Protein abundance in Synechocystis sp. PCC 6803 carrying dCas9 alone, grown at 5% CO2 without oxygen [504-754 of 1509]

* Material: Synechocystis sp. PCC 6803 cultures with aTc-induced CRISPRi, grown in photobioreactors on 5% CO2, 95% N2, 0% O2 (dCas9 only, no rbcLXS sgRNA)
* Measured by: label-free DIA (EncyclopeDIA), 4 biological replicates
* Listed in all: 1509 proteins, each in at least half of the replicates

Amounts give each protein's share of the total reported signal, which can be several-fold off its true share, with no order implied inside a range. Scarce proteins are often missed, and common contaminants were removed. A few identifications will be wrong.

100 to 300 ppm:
Aminopeptidase N (ape2); Biotin synthase (bioB); Large ribosomal subunit assembly factor BipA (bipA); Biliverdin reductase (bvdR); tRNA (guanine(46)-N(7))-methyltransferase (cbiT); 4-hydroxy-tetrahydrodipicolinate reductase (dapB); Diflavin flavoprotein A 1 (dfa1); Beta-ketoacyl-[acyl-carrier-protein] synthase III (fabH); 3-hydroxyacyl-[acyl-carrier-protein] dehydratase FabZ (fabZ); Probable dihydroneopterin aldolase (folB); Succinate dehydrogenase flavoprotein subunit (frdA); Cell division protein FtsZ (ftsZ); Elongation factor G 2 (fusB); Iron uptake protein A1 (futA1); Group 1 truncated hemoglobin GlbN (glbN); Glutamate--ammonia ligase (glnN); Probable lactoylglutathione lyase (gloA); General secretion pathway protein D (gspD).
Glutathione S-transferase (gst); Glutathione S-transferase (gst1); Histidine--tRNA ligase (hisS); Acetolactate synthase (ilvB); Acetolactate synthase small subunit (ilvH); 2-C-methyl-D-erythritol 2,4-cyclodiphosphate synthase (ispF); Methionine--tRNA ligase (metG); peptidoglycan lytic exotransglycosylase (mltA); Probable adenylyltransferase/sulfurtransferase MoeZ (moeB); UDP-N-acetylglucosamine 1-carboxyvinyltransferase (murA); NAD(P)H-quinone oxidoreductase subunit J (ndhJ); NAD(P)H-quinone oxidoreductase subunit K 1 (ndhK1); NAD(P)H-quinone oxidoreductase subunit O (ndhO); Dihydrolipoamide acetyltransferase component of pyruvate dehydrogenase complex (odhB); Heme oxygenase 1 (pbsA1); Phytoene dehydrogenase (pds); Pyridoxine/pyridoxamine 5'-phosphate oxidase (pdxH); Phenylalanine--tRNA ligase alpha subunit (pheS).
Deoxyribodipyrimidine photo-lyase (phrA); Protease (pqqE); Peptide chain release factor 1 (prfA); Photosystem II assembly protein Psb34 (psb34); CyanoP (psbP); Pyruvate kinase 2 (pyk2); Dihydroorotase (pyrC); Probable dihydroorotase-like protein (pyrC'); UDP-glucuronate decarboxylase (rfbB); Ribonuclease E (rne); Ribonuclease J (rnj); RNA polymerase sigma factor (rpoD); prolycopene isomerase (sll0033); CheY subfamily (sll0039); Putative ammonium transporter sll0108 (sll0108); Sll0172 protein (sll0172); Sll0272 protein (sll0272); Sll0319 protein (sll0319).
Sll0493 protein (sll0493); Sll0524 protein (sll0524); Sll0553 protein (sll0553); Sll0585 protein (sll0585); Sll0645 protein (sll0645); OmpR subfamily (sll0649); Sll0702 protein (sll0702); Sll0858 protein (sll0858); Sll0886 protein (sll0886); Sll0887 protein (sll0887); Uncharacterized thylakoid-associated protein sll0982 (sll0982); Flotillin family inner membrane protein sll1021 (sll1021); Sll1053 protein (sll1053); Probable ketose 3-epimerase (sll1304); Sll1315 protein (sll1315); Sll1390 protein (sll1390); Uncharacterized protein sll1526 (sll1526); Sll1665 protein (sll1665).
Sll1835 protein (sll1835); Sll1882 protein (sll1882); Slr0031 protein (slr0031); Carboxyaminopropylagmatine dehydrogenase (slr0049); Slr0380 protein (slr0380); Slr0431 protein (slr0431); Slr0552 protein (slr0552); Slr0619 protein (slr0619); Slr0697 protein (slr0697); Slr0769 protein (slr0769); Aldo/keto reductase slr0942 (slr0942); Probable transcriptional regulator ycf27 (slr0947); Slr0990 protein (slr0990); Uncharacterized protein slr1128 (slr1128); Slr1166 protein (slr1166); Slr1194 protein (slr1194); Uncharacterized HIT-like protein slr1234 (slr1234); Slr1240 protein (slr1240).
Slr1270 protein (slr1270); UDP-glucose 6-dehydrogenase (slr1299); Slr1338 protein (slr1338); Slr1342 protein (slr1342); Slr1407 protein (slr1407); Slr1438 protein (slr1438); Slr1505 protein (slr1505); Putative carboxypeptidase slr1534 (slr1534); Slr1590 protein (slr1590); Slr1616 protein (slr1616); Slr1668 protein (slr1668); Activator of photopigment and puc expression (slr1694); Slr1826 protein (slr1826); Slr2004 protein (slr2004); CheY subfamily (slr2024); Slr2048 protein (slr2048); Slr6012 protein (slr6012); Slr6014 protein (slr6014).
Slr6042 protein (slr6042); Slr7012 protein (slr7012); Uncharacterized protein ssl0461 (ssl0461); Ssl2717 protein (ssl2717); Putative regulatory protein ssl2874 (ssl2874); Uncharacterized protein (ssl5113); RNA-binding protein (ssr1480); Ssr1698 protein (ssr1698); WTGAL.

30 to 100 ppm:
Acetyl-coenzyme A synthetase (acsA); Adenine phosphoribosyltransferase (apt); Bifunctional arginine dihydrolase/ornithine cyclodeaminase ArgZ (argZ); ATP synthase epsilon chain (atpC); Protochlorophillide reductase 57 kD subunit (bchB); Carbamoyl phosphate synthase small chain (carA); Carboxysome shell vertex protein CcmL (ccmL); Probable ATP-dependent Clp protease proteolytic subunit 3 (clpP3); Probable 2-phosphosulfolactate phosphatase (comB); Pyridine nucleotide-disulfide oxidoreductase domain-containing protein 2 (crtO); Zeta-carotene desaturase (crtQ); Carboxyl-terminal-processing protease (ctpB); Putative diflavin flavoprotein A 3 (dfa3); Chaperone protein dnaK3 (dnaK3); Protein FLAP1 homolog A (flpA); Heterocyst to vegetative cell connection protein (fraH); ATP-dependent zinc metalloprotease FtsH 1 (ftsH1); UDP-glucose 4-epimerase (galE).
Glutamine-binding periplasmic protein/glutamine transport system permease protein (glnH/glnP); GumB protein (gumB); DNA gyrase subunit A (gyrA); ATP phosphoribosyltransferase regulatory subunit (hisZ); Heat shock protein (htpG); Chloroplast import-associated channel IAP75 (IAP75); Circadian clock oscillator protein KaiB1 (kaiB1); 3-isopropylmalate dehydratase small subunit (leuD); Leucine--tRNA ligase (leuS); DNA ligase (ligA); Lipid-A-disaccharide synthase (lpxB); 1,4-dihydroxy-2-naphthoyl-CoA synthase (menB); Methionine synthase (metH); Septum site-determining protein MinD (minD); Iron-sulfur cluster carrier protein (mrp); Peptide methionine sulfoxide reductase MsrA 1 (msrA1); NAD kinase 1 (nadK1); NAD(P)H-quinone oxidoreductase subunit 1 (ndhA).
NAD(P)H-quinone oxidoreductase subunit M (ndhM); Nitrate import ATP-binding protein NrtC (nrtC); Nitrate transport protein NrtD (nrtD); Transcription termination/antitermination protein NusA (nusA); Transcription antitermination protein NusB (nusB); Ferredoxin (petF); Prohibitin (phb); NAD(P) transhydrogenase subunit alpha (pntA); Phosphoribosylformylglycinamidine cyclo-ligase (purM); Pyruvate kinase 1 (pyk1); Ribosome-binding factor A (rbfA); Ribosome maturation factor RimM (rimM); Ribonuclease D (rnd); Ribonuclease Z (rnz); Small ribosomal subunit protein bS6 (rpsF); Rubredoxin (rub); Fumarate reductase iron-sulfur subunit (sdhB); Squalene-hopene-cyclase (shc).
Sll0064 protein (sll0064); Putative arsenical pump-driving ATPase (sll0086); Uncharacterized protein sll0103 (sll0103); Sll0180 protein (sll0180); UPF0045 protein sll0230 (sll0230); Sll0301 protein (sll0301); Sll0518 protein (sll0518); Uncharacterized oxidoreductase sll0816 (sll0816); Sll0931 protein (sll0931); Aspartate transaminase (sll0938); Sll1033 protein (sll1033); Sll1089 protein (sll1089); Sll1109 protein (sll1109); Sll1222 protein (sll1222); Sll1239 protein (sll1239); Catabolite gene activator protein (sll1371); Protein sll1483 (sll1483); Sll1495 protein (sll1495).
Sll1530 protein (sll1530); Sll1532 protein (sll1532); Sll1537 protein (sll1537); Uncharacterized protein sll1613 (sll1613); Sll1620 protein (sll1620); Sll1913 protein (sll1913); Sll1979 protein (sll1979); Non-heme chloroperoxidase (sll5080); Uncharacterized protein (sll7090); Slr0038 protein (slr0038); histidine kinase (slr0322); Uncharacterized RNA pseudouridine synthase slr0361 (slr0361); Cation or drug efflux system protein (slr0369); Uncharacterized AAA domain-containing protein ycf46 (slr0374); Slr0376 protein (slr0376); Slr0443 protein (slr0443); Slr0565 protein (slr0565); Slr0606 protein (slr0606).
UDP-N-acetylglucosamine 2-epimerase (non-hydrolyzing) (slr0624); Slr0626 protein (slr0626); Slr0670 protein (slr0670); Putative biopolymer transport protein ExbB-like 2 (slr0677); Slr0689 protein (slr0689); Slr0695 protein (slr0695); Slr0708 protein (slr0708); Methionine aminopeptidase A (slr0918); Probable transcriptional regulatory protein slr0989 (slr0989); Slr1098 protein (slr1098); Slr1196 protein (slr1196); Slr1259 protein (slr1259); Slr1391 protein (slr1391); Slr1501 protein (slr1501); Slr1535 protein (slr1535); Purine nucleoside phosphorylase slr1573 (slr1573); Long-chain-fatty-acid CoA ligase (slr1609); Slr1628 protein (slr1628).
Slr1732 protein (slr1732); ABC transporter (slr1735); Slr1794 protein (slr1794); Slr1923 protein (slr1923); Slr2025 protein (slr2025); Slr2071 protein (slr2071); Slr2101 protein (slr2101); Serine/threonine-protein kinase C (spkC); SrrA (srrA); Ssl0832 protein (ssl0832); Putative pterin-4-alpha-carbinolamine dehydratase (ssl2296); Ssl3549 protein (ssl3549); Probable glutaredoxin ssr2061 (ssr2061); Ssr3304 protein (ssr3304); Uncharacterized protein ssr3402 (ssr3402); Methyl-accepting chemotaxis protein II (tar); Bifunctional protein ThiO/ThiG (thiO/thiG); Threonine synthase (thrC).
Flavin-dependent thymidylate synthase (thyX); Tryptophan synthase alpha chain (trpA); Uracil phosphoribosyltransferase (upp); UvrABC system protein A (uvrA); Photosystem I assembly protein Ycf4 (ycf4); Ribosome-binding ATPase YchF (ychF); Protein nucleotidyltransferase YdiU (ydiU); Membrane protein insertase YidC (yidC).